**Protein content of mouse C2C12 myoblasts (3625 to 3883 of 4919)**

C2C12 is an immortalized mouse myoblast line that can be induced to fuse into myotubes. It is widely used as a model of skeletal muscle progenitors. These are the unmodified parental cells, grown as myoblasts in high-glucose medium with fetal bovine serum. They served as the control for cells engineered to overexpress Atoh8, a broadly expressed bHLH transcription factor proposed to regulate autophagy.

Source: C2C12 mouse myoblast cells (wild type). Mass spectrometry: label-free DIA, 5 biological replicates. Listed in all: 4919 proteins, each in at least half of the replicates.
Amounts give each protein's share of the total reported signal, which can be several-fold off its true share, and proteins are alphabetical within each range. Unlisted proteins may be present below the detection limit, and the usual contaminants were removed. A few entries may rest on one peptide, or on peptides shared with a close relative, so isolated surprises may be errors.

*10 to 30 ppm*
gene	protein
Abcc5	ATP-binding cassette sub-family C member 5
Abhd16a	Phosphatidylserine lipase ABHD16A
Acap2	Arf-GAP with coiled-coil, ANK repeat and PH domain-containing protein 2
Adh1	Alcohol dehydrogenase 1
Agfg2	Arf-GAP domain and FG repeat-containing protein 2
Aifm2	Ferroptosis suppressor protein 1
Alkbh3	Alpha-ketoglutarate-dependent dioxygenase alkB homolog 3
Antxr2	Anthrax toxin receptor 2
Ap1g2	AP-1 complex subunit gamma-like 2
Apbb2	Amyloid beta precursor protein binding family B member 2
Arb2a	Cotranscriptional regulator ARB2A
Arfrp1	ADP-ribosylation factor-related protein 1
Atp1b1	Sodium/potassium-transporting ATPase subunit beta-1
AU018091	Expressed sequence AU018091
Bcas3	BCAS3 microtubule associated cell migration factor
Bmp2k	BMP-2-inducible protein kinase
Bnip3l	BCL2/adenovirus E1B 19 kDa protein-interacting protein 3-like
Bpnt2	Golgi-resident adenosine 3',5'-bisphosphate 3'-phosphatase
Brd2	Bromodomain-containing protein 2
Brd7	Bromodomain-containing protein 7
Calcoco1	Calcium-binding and coiled-coil domain-containing protein 1
Casc3	Protein CASC3
Ccdc51	Mitochondrial potassium channel
Ccnk	Cyclin-K
Cdc27	Cell division cycle protein 27 homolog
Chm	Rab proteins geranylgeranyltransferase component A 1
Ciao1	Probable cytosolic iron-sulfur protein assembly protein CIAO1
Cit	Citron Rho-interacting kinase
Cln5	Bis(monoacylglycero)phosphate synthase CLN5
Clp1	Polyribonucleotide 5'-hydroxyl-kinase Clp1
Clybl	Citramalyl-CoA lyase, mitochondrial
Cnot8	CCR4-NOT transcription complex subunit 8
Coro7	Coronin-7
Crat	Carnitine O-acetyltransferase
Cyld	Ubiquitin carboxyl-terminal hydrolase CYLD
Cyth3	Cytohesin-3
Dbr1	Lariat debranching enzyme
Ddx10	Probable ATP-dependent RNA helicase DDX10
Ddx24	ATP-dependent RNA helicase DDX24
Dhcr7	7-dehydrocholesterol reductase
Dhx16	RNA helicase
Dlgap5	Disks large-associated protein 5
Ecd	Protein ecdysoneless homolog
Eif2d	Eukaryotic translation initiation factor 2D
Elmo2	Engulfment and cell motility protein 2
Ephb3	Ephrin type-B receptor 3
F2r	Proteinase-activated receptor 1
Fads3	Fatty acid desaturase 3
Fam234a	Protein FAM234A
Focad	Focadhesin
Frs2	Fibroblast growth factor receptor substrate 2
Gemin8	Gem-associated protein 8
Gtf2a2	Transcription initiation factor IIA subunit 2
Gtf3c4	General transcription factor 3C polypeptide 4
H1f10	H1.10 linker histone
Hdhd3	Haloacid dehalogenase-like hydrolase domain-containing protein 3
Heatr5b	HEAT repeat-containing protein 5B
Hps3	BLOC-2 complex member HPS3
Igsf8	Immunoglobulin superfamily member 8
Impa2	Inositol monophosphatase 2
Itch	E3 ubiquitin-protein ligase Itchy
Jcad	Junctional cadherin 5-associated protein
Kif13b	Kinesin family member 13B
Kif20a	Kinesin-like protein KIF20A
Lemd2	LEM domain-containing protein 2
Letmd1	LETM1 domain-containing protein 1
Lpar1	Lysophosphatidic acid receptor 1
Lrp10	Low-density lipoprotein receptor-related protein 10
Lrrc41	Leucine-rich repeat-containing protein 41
Ly75	Lymphocyte antigen 75
Lyar	Cell growth-regulating nucleolar protein
Lyn	Tyrosine-protein kinase Lyn
Mak16	Protein MAK16 homolog
Mapk12	Mitogen-activated protein kinase 12
Mbd2	Methyl-CpG-binding domain protein 2
Mcat	Malonyl-CoA-acyl carrier protein transacylase, mitochondrial
Med22	Mediator of RNA polymerase II transcription subunit 22
Med25	Mediator of RNA polymerase II transcription subunit 25
Med4	Mediator of RNA polymerase II transcription subunit 4
Mettl16	RNA N(6)-adenosine-methyltransferase METTL16
Micu2	Calcium uptake protein 2, mitochondrial
Mid1	E3 ubiquitin-protein ligase Midline-1
Mtmr1	Phosphatidylinositol-3-phosphate phosphatase MTMR1
Myl9	Myosin regulatory light polypeptide 9
Naa12	N-terminal amino-acid N(alpha)-acetyltransferase NatA
Nhlrc3	NHL repeat-containing protein 3
Nipbl	Nipped-B-like protein
Nt5dc1	5'-nucleotidase domain-containing protein 1
Nuf2	Kinetochore protein Nuf2
Orc5	Origin recognition complex subunit 5
Otulin	Ubiquitin thioesterase otulin
Pakap	Paralemmin A kinase anchor protein
Pam16	Mitochondrial import inner membrane translocase subunit TIM16
Parp4	Protein mono-ADP-ribosyltransferase PARP4
Pbx1	Pre-B-cell leukemia transcription factor 1
Pdp1	[Pyruvate dehydrogenase [acetyl-transferring]]-phosphatase 1, mitochondrial
Phf23	PHD finger protein 23
Phf3	PHD finger protein 3
Piezo1	Piezo-type mechanosensitive ion channel component 1
Pigk	GPI-anchor transamidase
Pisd	Phosphatidylserine decarboxylase proenzyme, mitochondrial
Plekho2	Pleckstrin homology domain-containing family O member 2
Pphln1	Periphilin-1
Prcp	Lysosomal Pro-X carboxypeptidase
Prune1	Exopolyphosphatase PRUNE1
R3hcc1	R3H and coiled-coil domain-containing protein 1
Rasa4	Ras GTPase-activating protein 4
Rdh10	Retinol dehydrogenase 10
Rint1	RAD50-interacting protein 1
Rnaseh2b	Ribonuclease H2 subunit B
Rnf40	E3 ubiquitin-protein ligase BRE1B
Rnf7	RING-box protein 2
Sacs	Sacsin
Sco1	Protein SCO1 homolog, mitochondrial
Scrn2	Secernin-2
Slc25a16	Solute carrier family 25 member 16
Slc25a51	Mitochondrial nicotinamide adenine dinucleotide transporter SLC25A51
Slc30a7	Zinc transporter 7
Slc38a7	Sodium-coupled neutral amino acid transporter 7
Smug1	Single-strand selective monofunctional uracil DNA glycosylase
Smyd3	Histone-lysine N-methyltransferase SMYD3
Spryd7	SPRY domain-containing protein 7
Srpk2	SRSF protein kinase 2
Sun2	SUN domain-containing protein 2
Syne2	Nesprin-2
Synpo2l	Synaptopodin 2-like protein
Tacc3	Transforming acidic coiled-coil-containing protein 3
Taf5	TATA-box binding protein associated factor 5
Tesk2	Dual specificity testis-specific protein kinase 2
Toe1	Target of EGR1 protein 1
Tor1aip2	Torsin-1A-interacting protein 2
Trip6	Thyroid receptor-interacting protein 6
Trmt61a	tRNA (adenine(58)-N(1))-methyltransferase catalytic subunit TRMT61A
Tsen34	tRNA-splicing endonuclease subunit Sen34
Tspan7	Tetraspanin-7
Ube2f	NEDD8-conjugating enzyme UBE2F
Ube4a	Ubiquitin conjugation factor E4
Upf2	Regulator of nonsense transcripts 2
Usp25	Ubiquitin carboxyl-terminal hydrolase 25
Utp3	Something about silencing protein 10
Wbp4	WW domain-binding protein 4
Wdr35	WD repeat-containing protein 35
Zmym2	Zinc finger MYM-type protein 2
Znf330	Zinc finger protein 330

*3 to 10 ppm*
gene	protein
Abcd4	Lysosomal cobalamin transporter ABCD4
Acp1	Low molecular weight phosphotyrosine protein phosphatase
Acvr1	Activin receptor type-1
Adck1	AarF domain-containing protein kinase 1
Anapc16	Anaphase-promoting complex subunit 16
Ankib1	Ankyrin repeat and IBR domain-containing protein 1
Ankrd28	Serine/threonine-protein phosphatase 6 regulatory ankyrin repeat subunit A
Arid1b	AT-rich interactive domain-containing protein 1B
Aspa	Aspartoacylase
Ccdc141	Coiled-coil domain-containing protein 141
Ccdc9	Coiled-coil domain-containing protein 9
Cdc42ep3	Cdc42 effector protein 3
Col8a1	Collagen alpha-1(VIII) chain
Cpsf4	Cleavage and polyadenylation specificity factor subunit 4
Cript	Cysteine-rich PDZ-binding protein
Dbt	Lipoamide acyltransferase component of branched-chain alpha-keto acid dehydrogenase complex, mitochondrial
Dcun1d2	DCN1-like protein 2
Ddx52	Probable ATP-dependent RNA helicase DDX52
Dgat1	Diacylglycerol O-acyltransferase 1
Dnase2	Deoxyribonuclease-2-alpha
Dpp7	Dipeptidyl peptidase 2
Eif4ebp1	Eukaryotic translation initiation factor 4E-binding protein 1
Eif4g1	Eukaryotic translation initiation factor 4, gamma 1
Eml3	Echinoderm microtubule-associated protein-like 3
Exd2	Exonuclease 3'-5' domain-containing protein 2
Fcho2	F-BAR domain only protein 2
FRRS1	Ferric-chelate reductase 1
Gmeb2	Glucocorticoid modulatory element-binding protein 2
Golt1b	Vesicle transport protein GOT1B
Haus5	HAUS augmin-like complex subunit 5
Haus7	HAUS augmin-like complex subunit 7
Hectd4	HECT domain E3 ubiquitin protein ligase 4
Hnrnph3	Heterogeneous nuclear ribonucleoprotein H3
Hsd17b11	Estradiol 17-beta-dehydrogenase 11
Hspb6	Heat shock protein beta-6
Itm2c	Integral membrane protein 2C
Jam2	Junctional adhesion molecule B
Jun	Transcription factor Jun
Kif4	Chromosome-associated kinesin KIF4
Kif7	Kinesin-like protein KIF7
Klhl9	Kelch-like protein 9
Magt1	Dolichyl-diphosphooligosaccharide--protein glycosyltransferase subunit MAGT1
Matn2	Matrilin-2
Mettl26	Methyltransferase-like 26
Mfn1	Mitofusin-1
Mipep	Mitochondrial intermediate peptidase
Mlst8	Target of rapamycin complex subunit LST8
Mnat1	CDK-activating kinase assembly factor MAT1
Mpp2	MAGUK p55 subfamily member 2
Mterf2	Transcription termination factor 2, mitochondrial
Mtmr6	Phosphatidylinositol-3,5-bisphosphate 3-phosphatase MTMR6
Nat2	Arylamine N-acetyltransferase 2
Ncoa7	Nuclear receptor coactivator 7
Ndc1	Nucleoporin NDC1
Ndufaf3	NADH dehydrogenase [ubiquinone] 1 alpha subcomplex assembly factor 3
Nedd1	Protein NEDD1
Nelfa	Negative elongation factor A
Nelfe	Negative elongation factor E
Nop53	Ribosome biogenesis protein NOP53
Nr3c1	Glucocorticoid receptor
Obsl1	Obscurin-like protein 1
Ogfod1	Prolyl 3-hydroxylase OGFOD1
Optn	Optineurin
Os9	Protein OS-9
Parl	Presenilin-associated rhomboid-like protein, mitochondrial
Pex11b	Peroxisomal membrane protein 11B
Pfkfb4	6-phosphofructo-2-kinase/fructose-2,6-bisphosphatase 4
Phlda3	Pleckstrin homology-like domain family A member 3
Pip5k1a	Phosphatidylinositol 4-phosphate 5-kinase type-1 alpha
Plcg1	1-phosphatidylinositol 4,5-bisphosphate phosphodiesterase gamma-1
Plpp2	Phospholipid phosphatase 2
Pold4	DNA polymerase delta subunit 4
Ppif	Peptidyl-prolyl cis-trans isomerase F, mitochondrial
Ppp1r21	Protein phosphatase 1 regulatory subunit 21
Ppp2r5b	Serine/threonine-protein phosphatase 2A 56 kDa regulatory subunit beta isoform
Ppwd1	Peptidylprolyl isomerase domain and WD repeat-containing protein 1
Prmt7	Protein arginine N-methyltransferase 7
Pten	Phosphatidylinositol 3,4,5-trisphosphate 3-phosphatase and dual-specificity protein phosphatase PTEN
Ptgs2	Prostaglandin G/H synthase 2
Qsox2	Sulfhydryl oxidase 2
Rab32	Ras-related protein Rab-32
Rabgap1l	Rab GTPase-activating protein 1-like
Rhot2	Mitochondrial Rho GTPase 2
Rictor	Rapamycin-insensitive companion of mTOR
Rnaseh2c	Ribonuclease H2 subunit C
Rpp40	Ribonuclease P protein subunit p40
Rwdd4a	RWD domain containing 4A
Slc27a4	Long-chain fatty acid transport protein 4
Smarcad1	SWI/SNF-related matrix-associated actin-dependent regulator of chromatin subfamily A containing DEAD/H box 1
Smdt1	Essential MCU regulator, mitochondrial
Sntb1	Beta-1-syntrophin
Soat1	Sterol O-acyltransferase 1
Spin1	Spindlin-1
Sppl2b	Signal peptide peptidase-like 2B
Stard13	StAR-related lipid transfer protein 13
Syn1	Synapsin-1
Tax1bp1	Tax1-binding protein 1 homolog
Tcf25	Ribosome quality control complex subunit TCF25
Tecpr1	Tectonin beta-propeller repeat-containing protein 1
Tgfbr2	TGF-beta receptor type-2
Thoc7	THO complex subunit 7 homolog
Tktl2	Transketolase-like protein 2
Tmem237	Transmembrane protein 237
Tox4	TOX high mobility group box family member 4
Tspan14	Tetraspanin-14
Tspan4	Tetraspanin-4
Txnl4a	Thioredoxin-like protein 4A
Tyw5	tRNA wybutosine-synthesizing protein 5
Ubac2	Ubiquitin-associated domain-containing protein 2
Unc5b	Netrin receptor UNC5B
Vwa7	von Willebrand factor A domain-containing protein 7
Wac	WW domain-containing adapter protein with coiled-coil
Wdr7	WD repeat-containing protein 7
Zfand2b	AN1-type zinc finger protein 2B
Znf148	Zinc finger protein 148